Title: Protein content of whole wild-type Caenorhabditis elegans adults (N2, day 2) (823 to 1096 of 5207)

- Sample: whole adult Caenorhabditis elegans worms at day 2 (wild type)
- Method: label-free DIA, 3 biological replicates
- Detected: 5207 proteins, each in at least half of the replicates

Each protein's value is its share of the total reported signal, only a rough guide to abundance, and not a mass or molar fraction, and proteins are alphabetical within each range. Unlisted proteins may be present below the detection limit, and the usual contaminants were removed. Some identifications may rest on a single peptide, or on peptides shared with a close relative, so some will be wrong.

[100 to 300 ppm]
ABC transporter, class E (abce-1) [Q9U2K8]; ABC transporter domain-containing protein (abcf-3) [Q20306]; Aminopeptidase-like protein AC3.5 (AC3.5) [Q17405]; Medium-chain specific acyl-CoA dehydrogenase, mitochondrial (acdh-7) [Q22781]; Acyl-coenzyme A oxidase acox-3 (acox-3) [Q20992]; Medium-chain acyl-CoA ligase ACSF2, mitochondrial (acs-1) [Q9UAV8]; Long-chain-fatty-acid--CoA ligase (acs-13) [V6CLI5]; 4-coumarate--CoA ligase (acs-14) [Q19339]; Acetyl-coenzyme A synthetase (acs-19) [Q18496]; dolichyl-phosphate beta-glucosyltransferase (algn-5) [Q8WSL9]; Probable delta-1-pyrroline-5-carboxylate synthase (alh-13) [P54889]; Aldehyde dehydrogenase (alh-5) [O44555]; Xaa-Pro aminopeptidase app-1 (app-1) [O44750]; ADP-ribosylation factor-like protein 8B (arl-8) [G5EDC6]; Bifunctional purine biosynthesis protein ATIC (atic-1) [Q95QQ4]; GB1/RHD3-type G domain-containing protein (atln-1) [Q9BMU4]; Uncharacterized protein B0035.15 (B0035.15) [Q17439]; IgGFc_binding domain-containing protein (C12D12.1) [H2KYQ3]; AIP3 domain-containing protein (C14F11.4) [B3WFT8]; Probable rRNA-processing protein EBP2 homolog (C18A3.3) [Q09958]; Neuropeptide-like peptide 36 (C24A3.2) [H2KYZ3]; UMP-CMP kinase 1 (C29F7.3) [O17622]; protein-disulfide reductase (C32D5.8) [Q65ZJ7]; GrpE protein homolog, mitochondrial (C34C12.8) [Q18421]; Eukaryotic translation initiation factor 5 (C37C3.2) [Q22918]; Uncharacterized transporter slc-17.2 (C38C10.2) [Q03567]; DUF19 domain-containing protein (C39E9.8) [Q18541]; 60S ribosome subunit biogenesis protein NIP7 homolog (C43E11.9) [P91154]; Uncharacterized protein C44B7.5 (C44B7.5) [Q18594]; C-CAP/cofactor C-like domain-containing protein (cas-1) [Q95YA9].
Chitin-binding domain protein cbd-1 (cbd-1) [O45599]; Cell division control protein 42 homolog (cdc-42/ced-10/rac-2) [Q05062]; CaDmium Responsive (cdr-2) [G5ECX9]; Ribosome assembly factor mrt4 (CELE_F10E7.5) [Q19302]; N-acetyltransferase domain-containing protein (CELE_F21C10.9) [Q19661]; Mitochondrial import inner membrane translocase subunit Tim21 (CELE_F32A11.1) [O62198]; Uncharacterized protein (CELE_F40A3.6) [O16266]; Nucleolar protein 16 (CELE_F49E2.5) [A0A4V0IKJ7]; Protein kinase domain-containing protein (CELE_F52B5.2) [Q20643]; NADP-dependent oxidoreductase domain-containing protein (CELE_F53F1.2) [P91997]; Ribosomal L1 domain-containing protein (CELE_F53F4.11) [Q20720]; Mitochondrial import inner membrane translocase subunit Tim21 (CELE_F56B3.11) [Q9TXR7]; Putative rRNA methyltransferase (CELE_H06I04.3) [Q9N5N9]; formate--tetrahydrofolate ligase (CELE_K07E3.4) [Q21284]; DUF1513 domain-containing protein (CELE_K09E2.3) [Q21392]; Protein sleepless (CELE_K11H12.7) [P91372]; Mitochondrial ribosome-associated GTPase 2 (CELE_M01E5.2) [O45691]; T-complex protein 11-like protein 1 (CELE_M05D6.2) [G5ECL1]; AD domain-containing protein (CELE_M142.5) [A0A486WUL5]; DUF4440 domain-containing protein (CELE_R102.2) [Q21888]; MIR domain-containing protein (CELE_R12E2.13) [O61793]; DUF4440 domain-containing protein (CELE_T02D1.8) [G5ECA7]; Ubiquitin carboxyl-terminal hydrolase 47 (CELE_T05H10.1) [Q22240]; Fungal lipase-type domain-containing protein (CELE_T21H3.1) [H2KZV5]; Developmentally-regulated GTP-binding protein 1 (CELE_T28D6.6) [G5EGL2]; Uncharacterized protein (CELE_W04C9.4) [Q9TZE4]; Ribosome biogenesis protein NSA2 homolog (CELE_W09C5.1) [G5EFH0]; DUF4440 domain-containing protein (CELE_Y105C5B.5) [Q9U315]; DUF1014-domain-containing protein (CELE_Y41D4B.11) [Q95Y11]; S-formylglutathione hydrolase (CELE_Y48G10A.1) [G5EF86].
Phosphatidylinositol transfer protein N-terminal domain-containing protein (CELE_Y54F10AR.1) [Q965T2]; Coiled-coil domain-containing protein 25 (CELE_Y54G11A.2) [Q9XW03]; DUF19 domain-containing protein (CELE_Y57G11B.5) [O18224]; STING ER exit protein (CELE_Y66D12A.8) [Q95Q06]; Peptidase M20 dimerisation domain-containing protein (CELE_Y71H2AM.11) [Q9BL46]; Ulp1 protease family, C-terminal catalytic domain containing protein (CELE_Y94H6A.10) [Q75MI6]; Glucosidase 2 subunit beta (CELE_ZK1307.8) [G5EC87]; Enoyl reductase (ER) domain-containing protein (CELE_ZK829.7) [Q23624]; Calpain clp-1 (clp-1) [P34308]; Calnexin (cnx-1) [P34652]; Nematode cuticle collagen N-terminal domain-containing protein (col-119) [Q18799]; Nematode cuticle collagen N-terminal domain-containing protein (col-124) [Q9NAR3]; Nematode cuticle collagen N-terminal domain-containing protein (col-149) [Q17417]; Nematode cuticle collagen N-terminal domain-containing protein (col-181) [Q23150]; Cuticle collagen 19 (col-19) [P18835]; Coatomer subunit alpha (copa-1) [Q9N4H7]; Cytochrome c oxidase subunit 6A, mitochondrial (cox-6A) [Q20779]; Chondroitin proteoglycan-2 (cpg-2) [P41996]; Cystatin cpi-1 (cpi-1) [G5EDZ9]; Cystatin cpi-2 (cpi-2) [G5ECM9]; Calponin-homology (CH) domain-containing protein (cpn-4) [O44727]; Gut-specific cysteine proteinase (cpr-1) [P25807]; Cathepsin B-like cysteine proteinase 4 (cpr-4/cpr-5) [P43508]; Cathepsin B-like cysteine proteinase 5 (cpr-5/cpr-4) [P43509]; Calponin-homology (CH) domain-containing protein (cpt-2) [G5ECS9]; cathepsin X (cpz-2) [P92005]; Conserved regulator of innate immunity protein 3 (cri-3) [Q21018]; Serine carboxypeptidase ctsa-1.2 (ctsa-1.2) [P52715]; Nucleolar protein dao-5 (dao-5) [Q9XVS4]; DAF-16/FOXO Controlled, germline Tumor affecting (dct-16) [Q9XX57].
DeHydrogenases, Short chain (dhs-23) [O45709]; Deoxyhypusine hydroxylase (dohh-1) [Q17949]; Dipeptidyl peptidase 3 (dpt-1) [G5ECW7]; Thioredoxin-related transmembrane protein 1 (dpy-11) [G5EC91]; Helicase ATP-binding domain-containing protein (drh-3) [Q93413]; RRM domain-containing protein (drr-2) [O45781]; Microsomal triglyceride transfer protein homolog (dsc-4) [G5ECG7]; MTOR-associated protein MEAK7 (eak-7) [Q21342]; Peptidase M3A/M3B catalytic domain-containing protein (eelo-2) [O62512]; EHS-1 (ehs-1) [Q9BIF4]; Eukaryotic translation initiation factor 2A (eif-2A) [Q19052]; Eukaryotic translation initiation factor 3 30 kDa subunit (eif-3.j) [Q9XWP7]; NADPH--cytochrome P450 reductase (emb-8) [Q09590]; ER membrane protein complex subunit 1 (emc-1) [H2L0C0]; Probable signal recognition particle 19 kDa protein (F37F2.2) [O61749]; GILT-like protein F37H8.5 (F37H8.5) [O17861]; Adenylate kinase isoenzyme 1 (F38B2.4) [Q20140]; Uncharacterized protein F44E2.8 (F44E2.8) [P34438]; MICOS complex subunit Mic10 (F54A3.5) [Q9N4K0]; Delta(9)-fatty-acid desaturase fat-6 (fat-6/fat-7) [G5EGN2]; Fungus-Induced Protein (fip-5) [Q20276]; peptidylprolyl isomerase (fkb-3) [O16309]; Folate-like transporter 2 (folt-2) [O45166]; K Homology domain-containing protein (fubl-2) [Q23487]; UDP-glucose 4-epimerase (gale-1) [Q564Q1]; Glyceraldehyde-3-phosphate dehydrogenase A (gapA) [P0A9B2]; Probable NADH dehydrogenase [ubiquinone] iron-sulfur protein 2, mitochondrial (gas-1) [Q93873]; GCS light chain (gclm-1) [A9CZN9]; Glycine cleavage system H protein (gcsh-2) [Q20634]; GEX Interacting protein (gei-15) [G4SI07].
glutamine--fructose-6-phosphate transaminase (isomerizing) (gfat-2) [Q19699]; Elongation factor G, mitochondrial (gfm-1) [Q9XV52]; Female germline-specific tumor suppressor gld-1 (gld-1) [Q17339]; Probable N-acetylgalactosaminyltransferase 8 (gly-8) [O45293]; Glutamate-rich WD repeat-containing protein 1 (grwd-1) [Q9N393]; Serine/threonine-protein phosphatase PP1-beta (gsp-2/gsp-1) [P48727]; Glutathione S-transferase P 10 (gst-10) [Q9N4X8]; glutathione transferase (gst-35) [Q8T7Z3]; Probable glutathione S-transferase 7 (gst-7/gst-8) [P91253]; Glycogenin-1 (gyg-1) [H2KYQ5]; 3-hydroxyanthranilate 3,4-dioxygenase (haao-1) [Q19341]; Histidine ammonia-lyase (haly-1) [Q20502]; Putative protein heh-1 (heh-1) [O17271]; Histone H1.5 (hil-5/hil-6) [O01833]; HMG box-containing protein 5 (hmg-5) [Q94234]; N-alpha-acetyltransferase 16, NatA auxiliary subunit (hpo-29) [Q8WTL6]; C-type LECtin (hrg-11.3) [G5ECR0]; Aspartic protease 10 (hrg-7) [Q18020]; SHSP domain-containing protein (hsp-25) [Q17849]; SHSP domain-containing protein (hsp-43) [B0M0L8]; Eukaryotic translation initiation factor 5B (iffb-1) [G5EGT7]; ERGIC-53-like protein (ile-1) [G5EDE8]; Importin subunit alpha-2 (ima-2) [P91276]; Importin subunit alpha-3 (ima-3) [Q19969]; K Homology domain-containing protein (imph-1) [K8FE02]; Inositol-3-phosphate synthase (inos-1) [G5ED01]; Protein irg-7 (irg-7) [A0A131MBU3]; Putative NipSnap protein K02D10.1 (K02D10.1) [P34492]; Casein kinase II subunit beta (kin-10) [P28548]; Kinesin-like protein (klp-7) [Q9XU12].
Kynureninase (kynu-1) [Q18026]; Beta-lactamase-related domain-containing protein (lact-3) [Q21569]; Laminin subunit beta-1 (lam-1) [O44565]; Laminin-like protein lam-2 (lam-2) [Q18823]; La-related protein 1 (larp-1) [D5MCN2]; Leucine--tRNA ligase (lars-1) [Q09996]; Fatty acid-binding protein homolog 1 (lbp-1/lbp-2) [Q20223]; Fatty acid-binding protein homolog 5 (lbp-5) [O01814]; Leucine carboxyl methyltransferase 1 (lcmt-1) [P46554]; Galectin (lec-4) [Q18625]; Galectin (lec-9) [G5EC10]; Fibronectin type-III domain-containing protein (let-805) [Q9UB28]; Protein lin-41 (lin-41) [Q9U489]; Probable histone-binding protein lin-53 (lin-53) [P90916]; LYSozyme (lys-8) [Q09975]; ATPase inhibitor mai-2, mitochondrial (mai-2) [O44441]; MaoC-like domain-containing protein (maoc-1) [Q19058]; Methionine aminopeptidase (map-1) [Q965Y1]; Microtubule-associated protein homolog maph-1.1 (maph-1.1) [P91859]; Plasma membrane calcium-transporting ATPase mca-1 (mca-1) [G5EFR6]; DNA replication licensing factor mcm-4 (mcm-4) [Q95XQ8]; Major facilitator superfamily (MFS) profile domain-containing protein (mct-3) [Q93896]; Succinate dehydrogenase cytochrome b560 subunit, mitochondrial (mev-1) [P41956]; Myosin regulatory light chain 2 (mlc-2/mlc-1) [P19626]; Probable methylmalonyl-CoA mutase, mitochondrial (mmcm-1) [Q23381]; Modifier of protein aggregation 4 (moag-4) [Q9BKU8]; Probable U2 small nuclear ribonucleoprotein A' (mog-2) [Q9BLB6]; Probable mitochondrial pyruvate carrier 2 (mpc-2) [O01578]; Mitogen-activated protein kinase mpk-1 (mpk-1/lit-1) [P39745]; Large ribosomal subunit protein uL18m (mrpl-18) [P34378].
Large ribosomal subunit protein uL24m (mrpl-24) [P91353]; Large ribosomal subunit protein mL50 (mrpl-50) [Q22623]; Ig-like domain-containing protein (mrps-27) [G5ECC9]; Major sperm protein 77/79 (msp-77/msp-55/msp-3/…) [Q9TVW5]; Transmembrane matrix receptor MUP-4 (mup-4) [Q21281]; Acyl carrier protein (ndab-1) [Q9U241]; Probable NADH dehydrogenase [ubiquinone] 1 alpha subcomplex subunit 5 (ndua-5) [Q18359]; Probable NADH dehydrogenase [ubiquinone] flavoprotein 2, mitochondrial (nduv-2) [Q20719]; Probable glycylpeptide N-tetradecanoyltransferase (nmt-1) [P46548]; Nematode polyprotein allergen related, post-translationnally cleaved, the diverse 14.5 kDa cleavage products bind lipids and retinol (164.6 kD) (Npa-1) (npa-1) [G5EF32]; Nucleoporin Nup54 alpha-helical domain-containing protein (npp-1) [Q9U3B9]; Nicotinic receptor-associated protein 4 (nra-4/sos-1) [H2KYE0]; Nematode Specific Peptide family (nsph-4.2) [G5ECF8]; Guanine nucleotide-binding protein-like 3 homolog (nst-1) [Q21086]; DeHydrogenases, Short chain (nta-1) [Q1EPL7]; Nuclear migration protein nudC (nud-1) [G5EE74]; NADH dehydrogenase [ubiquinone] 1 beta subcomplex subunit 4 (nuo-6) [Q23098]; Ig-like domain-containing protein (oig-2) [Q9XWM1]; Proteasome subunit alpha type-2 (pas-2) [Q27488]; ethanolamine-phosphate cytidylyltransferase (pcyt-2.1) [X5LPX5]; HMG box domain-containing protein (penr-1) [O16487]; Peptidyl-prolyl cis-trans isomerase (pinn-1) [Q9N492]; Pinin/SDK/MemA protein domain-containing protein (pnn-1) [Q95ZQ5]; Coronin-7 (pod-1) [K8ESK9]; Prion-like (glutamine/asparagine-rich) domain bearing protein pqn-59 (pqn-59) [O61708]; Up-regulated in Daf-2 domain-containing protein (pud-1.2) [G5EET8]; Pumilio domain-containing protein 12 (puf-12) [Q09622]; Pyrroline-5-carboxylate reductase (pycr-1) [Q21544]; Ras-related protein Rab-3 (rab-3/rab-10) [Q94986]; small monomeric GTPase (rab-5) [P91857].
UV excision repair protein RAD23 (rad-23) [Q23451]; Regulator of chromosome condensation (ran-3) [Q18211]; Probable nuclear transport factor 2 (ran-4) [Q21735]; Probable rho GDP-dissociation inhibitor (rhi-1) [Q20496]; Endocytosis protein RME-8 (rme-8) [G5ED36]; NAD(P)-binding domain-containing protein (rml-5) [Q95XM5]; Ribonucleoside-diphosphate reductase large subunit (rnr-1) [Q03604]; Reactive oxygen species modulator 1 (romo-1) [Q93511]; Probable replication factor A 73 kDa subunit (rpa-1) [Q19537]; DNA-directed RNA polymerases I and III subunit RPAC1 (rpac-40) [Q9UAY9]; Large ribosomal subunit protein P1 (rplp-1/rplp-0/rplp-2.1) [P91913]; 26S proteasome non-ATPase regulatory subunit 14 (rpn-11/F37A4.5) [O76577]; Ribosome biogenesis regulatory protein homolog (rrsr-1) [Q9XVT0]; Probable splicing factor, arginine/serine-rich 6 (rsp-6/rsp-3) [Q18409]; Protein transport protein Sec24C (sec-24.1) [Q19371]; Suppressor/enhancer of lin-12 protein 9 (sel-9) [O17528]; Methanethiol oxidase (semo-1) [Q9XXF9]; PSP proline-rich domain-containing protein (sftb-2) [O16997]; Sorting nexin-3 (snx-3) [Q9XW41]; Signal peptidase complex subunit 3 (spcs-3) [P34525]; AFG3-like protein spg-7 (spg-7) [Q9N3T5]; Serine/threonine-protein kinase spk-1 (spk-1) [Q03563]; Sphingosine-1-phosphate lyase (spl-1) [Q9Y194]; Saposin B-type domain-containing protein (spp-10) [Q18276]; Signal recognition particle subunit SRP72 (srpa-72) [P91240]; Dolichyl-diphosphooligosaccharide--protein glycosyltransferase subunit stt-3 (stt-3) [P46975]; SWI/SNF complex subunit SMARCC2 (swsn-1) [H8ESF3]; WW domain-containing protein (tcer-1) [Q95PX7]; Cytotoxic granule-associated RNA binding protein tiar-1 (tiar-1) [Q95QV8]; GOLD domain-containing protein (tmed-3) [O44738].
Troponin C, isoform 2 (tnc-2) [Q09665]; Troponin T, skeletal muscle (tnt-4) [K8ERV5]; Embryonic developmental protein tofu-6 (tofu-6) [Q09293]; Mitochondrial import receptor subunit TOM20 homolog (tomm-20) [Q19766]; Mitochondrial import receptor subunit TOM22 homolog (tomm-22) [O17287]; Tripeptidyl-peptidase 2 (tpp-2) [Q09541]; Translocating chain-associated membrane protein (tram-1) [Q9XXK7]; Peptidase S1 domain-containing protein (try-14) [Q9GPA1]; Transthyretin-like family protein (ttr-14) [Q22192]; Transthyretin-like family protein (ttr-41) [Q86NH9]; Transthyretin-like family protein (ttr-47) [O61977]; Transthyretin-like family protein (ttr-48) [Q23378]; Inositol monophosphatase ttx-7 (ttx-7) [Q19420]; Thioredoxin domain-containing protein (txdc-12.2) [Q9N5S7]; Thioredoxin domain-containing protein 17 (txdc-17) [Q9BL27]; Ubiquitin-like modifier-activating enzyme 5 (uba-5) [P91430]; UBC core domain-containing protein (ubc-20) [Q9TZ69]; Ubiquitin carboxyl-terminal hydrolase ubh-4 (ubh-4) [Q09444]; UDP-glucuronosyltransferase (ugt-62) [Q21603]; Uterine Lumin Expressed/locailized (ule-3) [Q18947]; Uridine 5'-monophosphate synthase (umps-1) [G5EDZ2]; Ras-related protein Rab-2 (unc-108) [A0A2C9C2Y0]; Calcium/calmodulin-dependent protein kinase type II (unc-43) [O62305]; Spectrin beta chain (unc-70) [E0AHA7]; Uridine and thymidine phosphorylase (upp-1) [Q23588]; U6 snRNA-specific terminal uridylyltransferase (usip-1) [Q23652]; V-type proton ATPase 116 kDa subunit a 2 (vha-5/vha-6/unc-32/…) [G5EEK9]; vesicle-fusing ATPase (vps-4) [Q9BL83]; Enoyl-[acyl-carrier-protein] reductase, mitochondrial (W09H1.5) [O45903]; Ribosome biogenesis protein NOP53 (Y39B6A.33) [Q9NEU5].
Putative phospholipase B-like 3 (Y54F10AM.8) [Q9BL07]; Candidate secreted effector protein (y62h9a.3) [Q9XWT5]; DZF domain-containing protein (zfr-1) [E9RKC7]; Ig-like domain-containing protein (zig-11) [Q9BPN5].